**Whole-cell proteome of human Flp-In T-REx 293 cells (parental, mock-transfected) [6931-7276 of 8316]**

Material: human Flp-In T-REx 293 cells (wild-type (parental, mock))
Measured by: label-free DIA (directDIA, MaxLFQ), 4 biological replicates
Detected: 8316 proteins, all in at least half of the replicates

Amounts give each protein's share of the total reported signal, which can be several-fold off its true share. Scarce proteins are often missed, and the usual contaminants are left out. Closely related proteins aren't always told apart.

FIG4 [Q92562]; 2.1 ppm
C2CD3 [Q4AC94]; 2.1 ppm
MLH3 [Q9UHC1]; 2.1 ppm
TBC1D19 [Q8N5T2]; 2.1 ppm
ERICH5 [Q6P6B1]; 2.1 ppm
ZRANB3 [Q5FWF4]; 2.1 ppm
PHACTR2 [O75167]; 2.1 ppm
PCNX1 [Q96RV3]; 2.1 ppm
CYP4X1 [Q8N118]; 2.1 ppm
ACAD8 [Q9UKU7]; 2.1 ppm
HPS3 [Q969F9]; 2.1 ppm
TAF1B [Q53T94]; 2.1 ppm
CMIP [Q8IY22]; 2.1 ppm
TULP3 [O75386]; 2.1 ppm
B3GNTL1 [Q67FW5]; 2.1 ppm
DNM3 [Q9UQ16]; 2.1 ppm
TRMT44 [Q8IYL2]; 2.1 ppm
MARK4 [Q96L34]; 2.1 ppm
FBXL4 [Q9UKA2]; 2.1 ppm
ITGB5 [P18084]; 2.1 ppm
DENND11 [A4D1U4]; 2.1 ppm
TAF4B [Q92750]; 2.1 ppm
ZBTB8OS [Q8IWT0]; 2.1 ppm
CCNA2 [P20248]; 2.1 ppm
PTEN [P60484]; 2.1 ppm, detected in 2 of 4
PNPLA2 [Q96AD5]; 2 ppm
CAMKV [Q8NCB2]; 2 ppm
ZBTB34 [Q8NCN2]; 2 ppm
TSPAN10 [Q9H1Z9]; 2 ppm
AKIRIN2 [Q53H80]; 2 ppm, detected in 3 of 4
SCARF2 [Q96GP6]; 2 ppm
PRRX1 [P54821]; 2 ppm
NR1D1 [P20393]; 2 ppm
TMEM242 [Q9NWH2]; 2 ppm
CREB5 [Q02930]; 2 ppm
ANGEL1 [Q9UNK9]; 2 ppm
RPS6KC1 [Q96S38]; 2 ppm
RUNX2 [Q13950]; 2 ppm
SHANK3 [Q9BYB0]; 2 ppm
AP3B2 [Q13367]; 2 ppm
BTBD7 [Q9P203]; 2 ppm
ARHGAP42 [A6NI28]; 2 ppm
PRAG1 [Q86YV5]; 2 ppm
ZNF263 [O14978]; 2 ppm
RASA3 [Q14644]; 2 ppm
PROSER3 [Q2NL68]; 2 ppm
HDDC3 [Q8N4P3]; 2 ppm
BACH2 [Q9BYV9]; 2 ppm
ZNF91 [Q05481]; 2 ppm
SBF2 [Q86WG5]; 2 ppm
KLHL42 [Q9P2K6]; 2 ppm
ROBO2 [Q9HCK4]; 2 ppm
FBXW5 [Q969U6]; 2 ppm
DBF4 [Q9UBU7]; 2 ppm
ST3GAL2 [Q16842]; 2 ppm
BICRAL [Q6AI39]; 2 ppm
NPHP1 [O15259]; 2 ppm
LHX4 [Q969G2]; 2 ppm
GSDME [O60443]; 2 ppm
SNX15 [Q9NRS6]; 2 ppm
DFFB [O76075]; 2 ppm
L3HYPDH [Q96EM0]; 2 ppm
TMLHE [Q9NVH6]; 2 ppm
ANO10 [Q9NW15]; 2 ppm
ARHGAP44 [Q17R89]; 2 ppm
BBS2 [Q9BXC9]; 2 ppm
RAB11FIP2 [Q7L804]; 2 ppm
RAB20 [Q9NX57]; 2 ppm
NPHP4 [O75161]; 2 ppm
HDAC5 [Q9UQL6]; 2 ppm
PCMTD2 [Q9NV79]; 2 ppm
PEX19 [P40855]; 2 ppm
RCHY1 [Q96PM5]; 2 ppm
MOAP1 [Q96BY2]; 2 ppm
DUSP19 [Q8WTR2]; 2 ppm
BACE1 [P56817]; 2 ppm
MYPOP [Q86VE0]; 2 ppm
ZSCAN21 [Q9Y5A6]; 2 ppm
MUTYH [Q9UIF7]; 2 ppm
NAIF1 [Q69YI7]; 2 ppm
ZNF608 [Q9ULD9]; 2 ppm
CYTH1 [Q15438]; 2 ppm
UBE2G1 [P62253]; 2 ppm
C2CD4C [Q8TF44]; 2 ppm
ZCCHC14 [Q8WYQ9]; 2 ppm
PARD6B [Q9BYG5]; 2 ppm
TSHZ1 [Q6ZSZ6]; 2 ppm
MREG [Q8N565]; 2 ppm
DNAJC30 [Q96LL9]; 1.9 ppm
KLHL36 [Q8N4N3]; 1.9 ppm
GALNT6 [Q8NCL4]; 1.9 ppm
CAMK1 [Q14012]; 1.9 ppm
ETNK1 [Q9HBU6]; 1.9 ppm
MAP2 [P11137]; 1.9 ppm
ATG4D [Q86TL0]; 1.9 ppm
CHST12 [Q9NRB3]; 1.9 ppm
SGSM3 [Q96HU1]; 1.9 ppm
STRADA [Q7RTN6]; 1.9 ppm
EML3 [Q32P44]; 1.9 ppm
SPRTN [Q9H040]; 1.9 ppm
ACVR1 [Q04771]; 1.9 ppm
FASTK [Q14296]; 1.9 ppm
ZNF773 [Q6PK81]; 1.9 ppm
CTSH [P09668]; 1.9 ppm
SH3RF1 [Q7Z6J0]; 1.9 ppm
TRAIP [Q9BWF2]; 1.9 ppm
KRIT1 [O00522]; 1.9 ppm
WWC2 [Q6AWC2]; 1.9 ppm
ABHD4 [Q8TB40]; 1.9 ppm, detected in 3 of 4
USP31 [Q70CQ4]; 1.9 ppm
HMGXB3 [Q12766]; 1.9 ppm
ONECUT2 [O95948]; 1.9 ppm
DHRS11 [Q6UWP2]; 1.9 ppm
KCTD20 [Q7Z5Y7]; 1.9 ppm
SETD1B [Q9UPS6]; 1.9 ppm
R3HCC1L [Q7Z5L2]; 1.9 ppm
SP110 [Q9HB58]; 1.9 ppm
PALB2 [Q86YC2]; 1.9 ppm
PITX1 [P78337]; 1.9 ppm
TAF1A [Q15573]; 1.9 ppm
NELL2 [Q99435]; 1.9 ppm
DCBLD2 [Q96PD2]; 1.9 ppm
RUNX1 [Q01196]; 1.9 ppm
UEVLD [Q8IX04]; 1.9 ppm
RARG [P13631]; 1.9 ppm
STRADB [Q9C0K7]; 1.9 ppm
CHSY3 [Q70JA7]; 1.9 ppm
ARFRP1 [Q13795]; 1.9 ppm
FHIP1A [Q05DH4]; 1.9 ppm
LPIN2 [Q92539]; 1.9 ppm
ZNF655 [Q8N720]; 1.9 ppm
CMTM6 [Q9NX76]; 1.9 ppm
RBL2 [Q08999]; 1.9 ppm
LETM2 [Q2VYF4]; 1.9 ppm
RIGI [O95786]; 1.9 ppm
VASH1 [Q7L8A9]; 1.9 ppm, detected in 3 of 4
TBL1X [O60907]; 1.9 ppm
ZNF443 [Q9Y2A4]; 1.9 ppm
ATP8B2 [P98198]; 1.9 ppm
PLEKHG1 [Q9ULL1]; 1.9 ppm
PWWP2B [Q6NUJ5]; 1.9 ppm
ZNF317 [Q96PQ6]; 1.9 ppm
DACH2 [Q96NX9]; 1.9 ppm
COMMD7 [Q86VX2]; 1.9 ppm
PLXNB1 [O43157]; 1.9 ppm
USP4 [Q13107]; 1.9 ppm
SOX5 [P35711]; 1.9 ppm
PDP1 [Q9P0J1]; 1.8 ppm
TRAPPC5 [Q8IUR0]; 1.8 ppm
FER [P16591]; 1.8 ppm
PARP14 [Q460N5]; 1.8 ppm
PDGFC [Q9NRA1]; 1.8 ppm
MT-ND4 [P03905]; 1.8 ppm, detected in 3 of 4
KATNAL1 [Q9BW62]; 1.8 ppm
RASEF [Q8IZ41]; 1.8 ppm
CLTB [P09497]; 1.8 ppm
ZNF134 [P52741]; 1.8 ppm
LRIG3 [Q6UXM1]; 1.8 ppm
KIAA0586 [Q9BVV6]; 1.8 ppm
LOC122526780 [A0A590UJ96]; 1.8 ppm
SLC9A7 [Q96T83]; 1.8 ppm
MIER2 [Q8N344]; 1.8 ppm
FBXO4 [Q9UKT5]; 1.8 ppm
CBLB [Q13191]; 1.8 ppm
ZNF419 [Q96HQ0]; 1.8 ppm, detected in 3 of 4
TUSC2 [O75896]; 1.8 ppm
SEC14L1 [Q92503]; 1.8 ppm
MAPDA [Q6DHV7]; 1.8 ppm
IRF2 [P14316]; 1.8 ppm
TRIM36 [Q9NQ86]; 1.8 ppm
SYDE1 [Q6ZW31]; 1.8 ppm
ZNF296 [Q8WUU4]; 1.8 ppm
PGRMC1 [O00264]; 1.8 ppm, detected in 3 of 4
SLC25A38 [Q96DW6]; 1.8 ppm
PRXL2B [Q8TBF2]; 1.8 ppm
SLC25A19 [Q9HC21]; 1.8 ppm
STK32C [Q86UX6]; 1.8 ppm
AUTS2 [Q8WXX7]; 1.8 ppm
NPHP3 [Q7Z494]; 1.8 ppm
RNF216 [Q9NWF9]; 1.8 ppm
ZNF329 [Q86UD4]; 1.8 ppm
ZBED3 [Q96IU2]; 1.8 ppm, detected in 3 of 4
DCBLD1 [Q8N8Z6]; 1.8 ppm
APOBEC3B [Q9UH17]; 1.8 ppm
TMTC4 [Q5T4D3]; 1.8 ppm
ZMYM6 [O95789]; 1.8 ppm
ZNF525 [Q8N782]; 1.8 ppm
UBE2N/UBE2NL [P61088]; 1.8 ppm
COL11A1 [P12107]; 1.8 ppm, detected in 2 of 4
MED21 [Q13503]; 1.8 ppm
CLP1 [Q92989]; 1.8 ppm
GCNT1 [Q02742]; 1.8 ppm
PPIP5K1 [Q6PFW1]; 1.8 ppm
COQ10A [Q96MF6]; 1.8 ppm
ARHGAP39 [Q9C0H5]; 1.8 ppm
CR2 [P20023]; 1.8 ppm
WDR54 [Q9H977]; 1.8 ppm
TRPM4 [Q8TD43]; 1.8 ppm
ZNF121 [P58317]; 1.8 ppm
BAD [Q92934]; 1.8 ppm
TROAP [Q12815]; 1.8 ppm
APBA2 [Q99767]; 1.8 ppm
TBX2 [Q13207]; 1.8 ppm
FAT4 [Q6V0I7]; 1.8 ppm
ENTREP3 [P81408]; 1.8 ppm
ZNF703 [Q9H7S9]; 1.8 ppm
MUL1 [Q969V5]; 1.8 ppm
ANOS1 [P23352]; 1.8 ppm
FBXO28 [Q9NVF7]; 1.8 ppm
EML5 [Q05BV3]; 1.8 ppm
RBM23 [Q86U06]; 1.8 ppm
TXNDC11 [Q6PKC3]; 1.7 ppm
PRR3 [P79522]; 1.7 ppm
ABCC10 [Q5T3U5]; 1.7 ppm
PAPOLB [Q9NRJ5]; 1.7 ppm
EEF1AKMT4/EEF1AKMT4-ECE2 [P0DPD7]; 1.7 ppm
CACUL1 [Q86Y37]; 1.7 ppm
NANP [Q8TBE9]; 1.7 ppm
ZNF611 [Q8N823]; 1.7 ppm
DOLPP1 [Q86YN1]; 1.7 ppm, detected in 3 of 4
CERCAM [Q5T4B2]; 1.7 ppm
GANC [Q8TET4]; 1.7 ppm
PHC1 [P78364]; 1.7 ppm
NFKBIL1 [Q9UBC1]; 1.7 ppm
CCND2 [P30279]; 1.7 ppm
PUDP [Q08623]; 1.7 ppm
SASH1 [O94885]; 1.7 ppm
ZDHHC3 [Q9NYG2]; 1.7 ppm, detected in 2 of 4
KMT5C [Q86Y97]; 1.7 ppm
MMGT1 [Q8N4V1]; 1.7 ppm, detected in 3 of 4
CLIP2 [Q9UDT6]; 1.7 ppm
SOCS6 [O14544]; 1.7 ppm
DNAL1 [Q4LDG9]; 1.7 ppm
ABHD17C [Q6PCB6]; 1.7 ppm
CEP57L1 [Q8IYX8]; 1.7 ppm
GFI1 [Q99684]; 1.7 ppm
AHNAK2 [Q8IVF2]; 1.7 ppm
BTBD8 [Q5XKL5]; 1.7 ppm
GNB5 [O14775]; 1.7 ppm
TET1 [Q8NFU7]; 1.7 ppm
SMG5 [Q9UPR3]; 1.7 ppm
PSMG4 [Q5JS54]; 1.7 ppm
C14orf93 [Q9H972]; 1.7 ppm
ULK1 [O75385]; 1.7 ppm
AKT3 [Q9Y243]; 1.7 ppm
MRS2 [Q9HD23]; 1.7 ppm
CRACR2A [Q9BSW2]; 1.7 ppm
FOSL2 [P15408]; 1.7 ppm
ZKSCAN5 [Q9Y2L8]; 1.7 ppm
ARMCX5 [Q6P1M9]; 1.7 ppm
ENOX2 [Q16206]; 1.7 ppm
CCDC120 [Q96HB5]; 1.7 ppm
FANCL [Q9NW38]; 1.7 ppm
FLRT3 [Q9NZU0]; 1.7 ppm
DCAF12 [Q5T6F0]; 1.7 ppm
SLC38A9 [Q8NBW4]; 1.7 ppm
PLXND1 [Q9Y4D7]; 1.7 ppm
SEMA4B [Q9NPR2]; 1.7 ppm
FAM200C [Q8IZ13]; 1.7 ppm
LRP5 [O75197]; 1.7 ppm
SLC25A23 [Q9BV35]; 1.7 ppm, detected in 3 of 4
ALDOC [P09972]; 1.7 ppm
C4BPA [P04003]; 1.7 ppm
PPP6R2 [O75170]; 1.7 ppm
ANKRD49 [Q8WVL7]; 1.7 ppm
FOXD2 [O60548]; 1.7 ppm
SUSD5 [O60279]; 1.7 ppm
FAM200A [Q8TCP9]; 1.7 ppm
FHIP2B [Q86V87]; 1.7 ppm
MYORG [Q6NSJ0]; 1.7 ppm
ABHD13 [Q7L211]; 1.7 ppm
COQ4 [Q9Y3A0]; 1.7 ppm
CCDC28A [Q8IWP9]; 1.7 ppm
RAB43 [Q86YS6]; 1.7 ppm
PSMB4 [P28070]; 1.7 ppm
HOMER3 [Q9NSC5]; 1.7 ppm
TOGARAM1 [Q9Y4F4]; 1.6 ppm
CCND1 [P24385]; 1.6 ppm
PDE1B [Q01064]; 1.6 ppm
CDK11A [Q9UQ88]; 1.6 ppm
GRAMD2B [Q96HH9]; 1.6 ppm
LRRC58 [Q96CX6]; 1.6 ppm
PLD6 [Q8N2A8]; 1.6 ppm
RASSF2 [P50749]; 1.6 ppm
YIPF3 [Q9GZM5]; 1.6 ppm
MYO3A [Q8NEV4]; 1.6 ppm
VPS37A [Q8NEZ2]; 1.6 ppm
ITGA3 [P26006]; 1.6 ppm
FANCF [Q9NPI8]; 1.6 ppm
ATPSCKMT [Q6P4H8]; 1.6 ppm
S100PBP [Q96BU1]; 1.6 ppm
DPY19L4 [Q7Z388]; 1.6 ppm
ZNF431 [Q8TF32]; 1.6 ppm
ARSK [Q6UWY0]; 1.6 ppm
HYKK [A2RU49]; 1.6 ppm
C4A [P0C0L4]; 1.6 ppm
SESTD1 [Q86VW0]; 1.6 ppm
BCLAF3 [A2AJT9]; 1.6 ppm
KLHL25 [Q9H0H3]; 1.6 ppm
PLXNB3 [Q9ULL4]; 1.6 ppm
PPP2R5B [Q15173]; 1.6 ppm
BCL7A [Q4VC05]; 1.6 ppm
CPLANE2 [Q9BU20]; 1.6 ppm, detected in 3 of 4
PDE5A [O76074]; 1.6 ppm
GTF2IRD1 [Q9UHL9]; 1.6 ppm
ZNF564 [Q8TBZ8]; 1.6 ppm
ODAD2 [Q5T2S8]; 1.6 ppm
ZNF140 [P52738]; 1.6 ppm
DECR2 [Q9NUI1]; 1.6 ppm
B4GALT7 [Q9UBV7]; 1.6 ppm
HDAC4 [P56524]; 1.6 ppm
SORD [Q00796]; 1.6 ppm
HSCB [Q8IWL3]; 1.6 ppm
ZBTB5 [O15062]; 1.6 ppm
PLEKHG4 [Q58EX7]; 1.6 ppm
RPS25 [P62851]; 1.6 ppm
PTX3 [P26022]; 1.6 ppm
RETREG3 [Q86VR2]; 1.6 ppm
ZNF320 [A2RRD8]; 1.6 ppm
NHLRC3 [Q5JS37]; 1.6 ppm
SOX13 [Q9UN79]; 1.6 ppm
SLC25A29 [Q8N8R3]; 1.6 ppm, detected in 3 of 4
TTC39A [Q5SRH9]; 1.6 ppm
TIGD1 [Q96MW7]; 1.6 ppm
REV3L [O60673]; 1.6 ppm
PLEKHA2 [Q9HB19]; 1.6 ppm
SIAH1 [Q8IUQ4]; 1.6 ppm, detected in 2 of 4
RBPMS [Q93062]; 1.6 ppm
TMEM219 [Q86XT9]; 1.6 ppm
AMER1 [Q5JTC6]; 1.6 ppm
ATXN7L1 [Q9ULK2]; 1.6 ppm
MYNN [Q9NPC7]; 1.6 ppm
BBS5 [Q8N3I7]; 1.6 ppm
SYT7 [O43581]; 1.6 ppm
SNTA1 [Q13424]; 1.6 ppm
RGS3 [P49796]; 1.6 ppm
MMADHC [Q9H3L0]; 1.6 ppm
KMT2E [Q8IZD2]; 1.6 ppm
FNIP1 [Q8TF40]; 1.6 ppm
SLC25A40 [Q8TBP6]; 1.6 ppm
CHMP4C [Q96CF2]; 1.6 ppm, detected in 2 of 4
HIVEP2 [P31629]; 1.5 ppm
WWP1 [Q9H0M0]; 1.5 ppm
LCORL [Q8N3X6]; 1.5 ppm, detected in 3 of 4
EIF1AD [Q8N9N8]; 1.5 ppm
MTBP [Q96DY7]; 1.5 ppm